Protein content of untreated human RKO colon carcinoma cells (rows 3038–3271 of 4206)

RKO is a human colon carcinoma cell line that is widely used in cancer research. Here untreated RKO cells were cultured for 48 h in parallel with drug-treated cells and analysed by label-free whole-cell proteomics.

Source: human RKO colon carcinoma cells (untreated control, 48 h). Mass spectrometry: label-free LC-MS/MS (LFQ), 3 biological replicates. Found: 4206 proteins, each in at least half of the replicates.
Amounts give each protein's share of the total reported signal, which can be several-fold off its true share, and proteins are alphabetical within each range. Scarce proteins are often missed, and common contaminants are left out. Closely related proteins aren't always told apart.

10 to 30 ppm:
ABHD14B, Putative protein-lysine deacylase ABHD14B [Q96IU4]
ABRAXAS2, BRISC complex subunit Abraxas 2 [Q15018]
ACBD7, Acyl-CoA-binding domain-containing protein 7 [Q8N6N7]
ADA, Adenosine deaminase [P00813]
ADGRG6, Adhesion G-protein coupled receptor G6 [Q86SQ4]
ADPGK, ADP-dependent glucokinase [Q9BRR6]
AGO2, Protein argonaute-2 [Q9UKV8]
AK6, Adenylate kinase isoenzyme 6 [Q9Y3D8]
AKAP11, A-kinase anchor protein 11 [Q9UKA4]
AP1G1, AP-1 complex subunit gamma-1 [O43747]
APLP2, Amyloid beta precursor like protein 2 [Q06481]
APOOL, MICOS complex subunit MIC27 [Q6UXV4]
ARAP1, Arf-GAP with Rho-GAP domain, ANK repeat and PH domain-containing protein 1 [Q96P48]
ARID3A, AT-rich interactive domain-containing protein 3A [Q99856]
ASH2L, Set1/Ash2 histone methyltransferase complex subunit ASH2 [Q9UBL3]
ATE1, Arginyl-tRNA--protein transferase 1 [O95260]
ATG2A, Autophagy-related protein 2 homolog A [Q2TAZ0]
ATP2C1, Calcium-transporting ATPase type 2C member 1 [P98194]
ATP6AP1, V-type proton ATPase subunit S1 [Q15904]
ATP6V0D1, V-type proton ATPase subunit d 1 [P61421]
ATPAF1, ATP synthase mitochondrial F1 complex assembly factor 1 [Q5TC12]
AURKB, Aurora kinase B [Q96GD4]
AXL, Tyrosine-protein kinase receptor UFO [P30530]
BCAR1, Breast cancer anti-estrogen resistance protein 1 [P56945]
BPHL, Serine hydrolase BPHL [Q86WA6]
CACTIN, Splicing factor Cactin [Q8WUQ7]
CAMK1D, Calcium/calmodulin-dependent protein kinase type 1D [Q8IU85]
CAP2, Adenylyl cyclase-associated protein 2 [P40123]
CASP6, Caspase-6 [P55212]
CCDC22, Coiled-coil domain-containing protein 22 [O60826]
CCDC59, Thyroid transcription factor 1-associated protein 26 [Q9P031]
CD63, CD63 antigen [P08962]
CDK2AP1, Cyclin-dependent kinase 2-associated protein 1 [O14519]
CFDP1, Craniofacial development protein 1 [Q9UEE9]
CHMP4A, Charged multivesicular body protein 4a [Q9BY43]
CHUK, Inhibitor of nuclear factor kappa-B kinase subunit alpha [O15111]
COG1, Conserved oligomeric Golgi complex subunit 1 [Q8WTW3]
COL6A1, Collagen alpha-1(VI) chain [P12109]
COMMD3, COMM domain-containing protein 3 [Q9UBI1]
CPD, Carboxypeptidase D [O75976]
CPSF4, Cleavage and polyadenylation specificity factor subunit 4 [O95639]
CRIP2, Cysteine-rich protein 2 [P52943]
CTU1, Cytoplasmic tRNA 2-thiolation protein 1 [Q7Z7A3]
DAXX, Death domain-associated protein 6 [Q9UER7]
DBR1, Lariat debranching enzyme [Q9UK59]
DCUN1D1, DCN1-like protein 1 [Q96GG9]
DDX28, Probable ATP-dependent RNA helicase DDX28 [Q9NUL7]
DEGS1, Sphingolipid delta(4)-desaturase DES1 [O15121]
DHX37, Probable ATP-dependent RNA helicase DHX37 [Q8IY37]
DLGAP5, Disks large-associated protein 5 [Q15398]
DNAJA4, DnaJ homolog subfamily A member 4 [Q8WW22]
DNMBP, Dynamin-binding protein [Q6XZF7]
DPH2, 2-(3-amino-3-carboxypropyl)histidine synthase subunit 2 [Q9BQC3]
DPP9, Dipeptidyl peptidase 9 [Q86TI2]
DRG2, Developmentally-regulated GTP-binding protein 2 [P55039]
ECT2, Protein ECT2 [Q9H8V3]
EIF2AK4, eIF-2-alpha kinase GCN2 [Q9P2K8]
EPS8L2, Epidermal growth factor receptor kinase substrate 8-like protein 2 [Q9H6S3]
ERAL1, GTPase Era, mitochondrial [O75616]
ETFDH, Electron transfer flavoprotein-ubiquinone oxidoreductase, mitochondrial [Q16134]
EXD2, Exonuclease 3'-5' domain-containing protein 2 [Q9NVH0]
EXOC2, Exocyst complex component 2 [Q96KP1]
EZH2, Histone-lysine N-methyltransferase EZH2 [Q15910]
FAM107B, Protein FAM107B [Q9H098]
FANCI, Fanconi anemia group I protein [Q9NVI1]
GCFC2, Intron Large complex component GCFC2 [P16383]
GINS1, DNA replication complex GINS protein PSF1 [Q14691]
GLE1, mRNA export factor GLE1 [Q53GS7]
GLRX, Glutaredoxin-1 [P35754]
GMPR2, GMP reductase 2 [Q9P2T1]
GOLT1B, Vesicle transport protein GOT1B [Q9Y3E0]
GRK2, Beta-adrenergic receptor kinase 1 [P25098]
GRPEL2, GrpE protein homolog 2, mitochondrial [Q8TAA5]
GSTT2B/GSTT2, Glutathione S-transferase theta-2B [P0CG30]
GTF2H1, General transcription factor IIH subunit 1 [P32780]
GTSE1, G2 and S phase-expressed protein 1 [Q9NYZ3]
HACD3, Very-long-chain (3R)-3-hydroxyacyl-CoA dehydratase 3 [Q9P035]
HACL1, 2-hydroxyacyl-CoA lyase 1 [Q9UJ83]
HAGH, Hydroxyacylglutathione hydrolase, mitochondrial [Q16775]
HAUS6, HAUS augmin-like complex subunit 6 [Q7Z4H7]
HDHD3, Haloacid dehalogenase-like hydrolase domain-containing protein 3 [Q9BSH5]
HIBCH, 3-hydroxyisobutyryl-CoA hydrolase, mitochondrial [Q6NVY1]
HIGD1A/HIGD1C, HIG1 domain family member 1A, mitochondrial [Q9Y241]
HMCES, Abasic site processing protein HMCES [Q96FZ2]
IFT25, Intraflagellar transport protein 25 homolog [Q9Y547]
IMP4, U3 small nucleolar ribonucleoprotein protein IMP4 [Q96G21]
ING5, Inhibitor of growth protein 5 [Q8WYH8]
INTS4, Integrator complex subunit 4 [Q96HW7]
INTS5, Integrator complex subunit 5 [Q6P9B9]
INTS7, Integrator complex subunit 7 [Q9NVH2]
ISG20L2, Interferon-stimulated 20 kDa exonuclease-like 2 [Q9H9L3]
KATNA1, Katanin p60 ATPase-containing subunit A1 [O75449]
KCMF1, E3 ubiquitin-protein ligase KCMF1 [Q9P0J7]
KCTD9, BTB/POZ domain-containing protein KCTD9 [Q7L273]
KDSR, 3-ketodihydrosphingosine reductase [Q06136]
KIF1C, Kinesin-like protein KIF1C [O43896]
KIF20A, Kinesin-like protein KIF20A [O95235]
LAMTOR2, Ragulator complex protein LAMTOR2 [Q9Y2Q5]
LCMT1, Leucine carboxyl methyltransferase 1 [Q9UIC8]
LEO1, RNA polymerase-associated protein LEO1 [Q8WVC0]
LGALSL, Galectin-related protein [Q3ZCW2]
LIMS1, LIM and senescent cell antigen-like-containing domain protein 1 [P48059]
LLGL1, Lethal(2) giant larvae protein homolog 1 [Q15334]
LMAN2L, VIP36-like protein [Q9H0V9]
LSR, Lipolysis-stimulated lipoprotein receptor [Q86X29]
LYPLAL1, Lysophospholipase-like protein 1 [Q5VWZ2]
MACROH2A2, Core histone macro-H2A.2 [Q9P0M6]
MAFF, Transcription factor MafF [Q9ULX9]
MAIP1, m-AAA protease-interacting protein 1, mitochondrial [Q8WWC4]
MARCHF5, E3 ubiquitin-protein ligase MARCHF5 [Q9NX47]
MCU, Calcium uniporter protein, mitochondrial [Q8NE86]
MED16, Mediator of RNA polymerase II transcription subunit 16 [Q9Y2X0]
MPZL1, Myelin protein zero-like protein 1 [O95297]
MRPL21, Large ribosomal subunit protein bL21m [Q7Z2W9]
MRPL38, Large ribosomal subunit protein mL38 [Q96DV4]
MRPL42, Large ribosomal subunit protein mL42 [Q9Y6G3]
MRPS10, Small ribosomal subunit protein uS10m [P82664]
MRPS9, Small ribosomal subunit protein uS9m [P82933]
MTOR, Serine/threonine-protein kinase mTOR [P42345]
MTX1, Metaxin-1 [Q13505]
NAA35, N-alpha-acetyltransferase 35, NatC auxiliary subunit [Q5VZE5]
NADK2, NAD kinase 2, mitochondrial [Q4G0N4]
NBN, Nibrin [O60934]
NCBP2, Nuclear cap-binding protein subunit 2 [P52298]
NDRG1, Protein NDRG1 [Q92597]
NDUFA6, NADH dehydrogenase [ubiquinone] 1 alpha subcomplex subunit 6 [P56556]
NDUFB8, NADH dehydrogenase [ubiquinone] 1 beta subcomplex subunit 8, mitochondrial [O95169]
NHEJ1, Non-homologous end-joining factor 1 [Q9H9Q4]
NOPCHAP1, NOP protein chaperone 1 [Q8N5I9]
NRAS, GTPase NRas [P01111]
NTHL1, Endonuclease III-like protein 1 [P78549]
NUB1, NEDD8 ultimate buster 1 [Q9Y5A7]
NUDT2, Bis(5'-nucleosyl)-tetraphosphatase [asymmetrical] [P50583]
OSBPL11, Oxysterol-binding protein-related protein 11 [Q9BXB4]
OSBPL9, Oxysterol-binding protein-related protein 9 [Q96SU4]
OTULIN, Ubiquitin thioesterase otulin [Q96BN8]
PAIP2, Polyadenylate-binding protein-interacting protein 2 [Q9BPZ3]
PAK4, Serine/threonine-protein kinase PAK 4 [O96013]
PBRM1, Protein polybromo-1 [Q86U86]
PCM1, Pericentriolar material 1 protein [Q15154]
PCYT2, Ethanolamine-phosphate cytidylyltransferase [Q99447]
PDPR, Pyruvate dehydrogenase phosphatase regulatory subunit, mitochondrial [Q8NCN5]
PDS5B, Sister chromatid cohesion protein PDS5 homolog B [Q9NTI5]
PFKL, ATP-dependent 6-phosphofructokinase, liver type [P17858]
PHLDA2, Pleckstrin homology-like domain family A member 2 [Q53GA4]
PIK3R4, Phosphoinositide 3-kinase regulatory subunit 4 [Q99570]
PIN4, Peptidyl-prolyl cis-trans isomerase NIMA-interacting 4 [Q9Y237]
PLEKHO2, Pleckstrin homology domain-containing family O member 2 [Q8TD55]
POLR2F, DNA-directed RNA polymerases I, II, and III subunit RPABC2 [P61218]
POLR2G, DNA-directed RNA polymerase II subunit RPB7 [P62487]
PPCS, Phosphopantothenate--cysteine ligase [Q9HAB8]
PPP1R11, E3 ubiquitin-protein ligase PPP1R11 [O60927]
PRCC, Proline-rich protein PRCC [Q92733]
PRCP, Lysosomal Pro-X carboxypeptidase [P42785]
PRORP, Mitochondrial ribonuclease P catalytic subunit [O15091]
PTPN2, Tyrosine-protein phosphatase non-receptor type 2 [P17706]
PTRHD1, Putative peptidyl-tRNA hydrolase PTRHD1 [Q6GMV3]
PUM2, Pumilio homolog 2 [Q8TB72]
PURB, Transcriptional regulator protein Pur-beta [Q96QR8]
QRSL1, Glutamyl-tRNA(Gln) amidotransferase subunit A, mitochondrial [Q9H0R6]
RABEPK, Rab9 effector protein with kelch motifs [Q7Z6M1]
RAD18, E3 ubiquitin-protein ligase RAD18 [Q9NS91]
RAD51, DNA repair protein RAD51 homolog 1 [Q06609]
RBBP5, Retinoblastoma-binding protein 5 [Q15291]
RBM19, Probable RNA-binding protein 19 [Q9Y4C8]
RBM42, RNA-binding protein 42 [Q9BTD8]
RHOC, Rho-related GTP-binding protein RhoC [P08134]
RIN1, Ras and Rab interactor 1 [Q13671]
RIPK2, Receptor-interacting serine/threonine-protein kinase 2 [O43353]
RNF113A, E3 ubiquitin-protein ligase RNF113A [O15541]
RNF2, E3 ubiquitin-protein ligase RING2 [Q99496]
RPAP1, RNA polymerase II-associated protein 1 [Q9BWH6]
RSL24D1, Probable ribosome biogenesis protein RLP24 [Q9UHA3]
RTN3, Reticulon-3 [O95197]
SAP30BP, SAP30-binding protein [Q9UHR5]
SAR1B, Small COPII coat GTPase SAR1B [Q9Y6B6]
SARS2, Serine--tRNA ligase, mitochondrial [Q9NP81]
SATB1, DNA-binding protein SATB1 [Q01826]
SCAF11, Protein SCAF11 [Q99590]
SCAMP4, Secretory carrier-associated membrane protein 4 [Q969E2]
SCO2, Protein SCO2 homolog, mitochondrial [O43819]
SDF2, Stromal cell-derived factor 2 [Q99470]
SEC24D, Protein transport protein Sec24D [O94855]
SELENOF, Selenoprotein F [O60613]
SLC27A2, Long-chain fatty acid transport protein 2 [O14975]
SLC38A5, Sodium-coupled neutral amino acid transporter 5 [Q8WUX1]
SLMAP, Sarcolemmal membrane-associated protein [Q14BN4]
SP1, Transcription factor Sp1 [P08047]
SPC24, Kinetochore protein Spc24 [K7EJH0]
SPIN1, Spindlin-1 [Q9Y657]
SREK1, Splicing regulatory glutamine/lysine-rich protein 1 [Q8WXA9]
SRPK2, SRSF protein kinase 2 [P78362]
SRSF4, Serine/arginine-rich splicing factor 4 [Q08170]
SSU72, RNA polymerase II subunit A C-terminal domain phosphatase SSU72 [Q9NP77]
STRIP1, Striatin-interacting protein 1 [Q5VSL9]
STX18, Syntaxin-18 [Q9P2W9]
SYNJ2BP, Synaptojanin-2-binding protein [P57105]
SZRD1, SUZ RNA-binding domain-containing [Q7Z422]
TAF10, Transcription initiation factor TFIID subunit 10 [Q12962]
TAF4, Transcription initiation factor TFIID subunit 4 [O00268]
TAOK1, Serine/threonine-protein kinase TAO1 [Q7L7X3]
TBCD, Tubulin-specific chaperone D [Q9BTW9]
TEX264, Testis-expressed protein 264 [Q9Y6I9]
TGFB1I1, Transforming growth factor beta-1-induced transcript 1 protein [O43294]
TM9SF4, Transmembrane 9 superfamily member 4 [Q92544]
TMED2, Transmembrane emp24 domain-containing protein 2 [Q15363]
TMEM70, Transmembrane protein 70, mitochondrial [Q9BUB7]
TMTC3, Protein O-mannosyl-transferase TMTC3 [Q6ZXV5]
TMX3, Protein disulfide-isomerase TMX3 [Q96JJ7]
TNPO2, Transportin-2 [O14787]
TOR1A, Torsin-1A [O14656]
TP53RK, EKC/KEOPS complex subunit TP53RK [Q96S44]
TPP1, Tripeptidyl-peptidase 1 [O14773]
TRIAP1, TP53-regulated inhibitor of apoptosis 1 [O43715]
TRIP11, Thyroid receptor-interacting protein 11 [Q15643]
TRMT5, tRNA (guanine(37)-N(1))-methyltransferase [Q32P41]
TST, Thiosulfate sulfurtransferase [Q16762]
TTC5, Tetratricopeptide repeat protein 5 [Q8N0Z6]
TTI2, TELO2-interacting protein 2 [Q6NXR4]
TUBGCP3, Gamma-tubulin complex component 3 [Q96CW5]
UBE2R2, Ubiquitin-conjugating enzyme E2 R2 [Q712K3]
UBE4B, Ubiquitin conjugation factor E4 B [O95155]
UBL5, Ubiquitin-like protein 5 [Q9BZL1]
UBQLN4, Ubiquilin-4 [Q9NRR5]
UNC119B, Protein unc-119 homolog B [A6NIH7]
USP24, Ubiquitin carboxyl-terminal hydrolase 24 [Q9UPU5]
USP48, Ubiquitin carboxyl-terminal hydrolase 48 [Q86UV5]
UTP11, Probable U3 small nucleolar RNA-associated protein 11 [Q9Y3A2]
UTP23, rRNA-processing protein UTP23 homolog [Q9BRU9]
WDR26, WD repeat-containing protein 26 [Q9H7D7]
WFS1, Wolframin [O76024]
WNK1, Serine/threonine-protein kinase WNK1 [Q9H4A3]
ZNF24, Zinc finger protein 24 [P17028]
ZNF830, Zinc finger protein 830 [Q96NB3]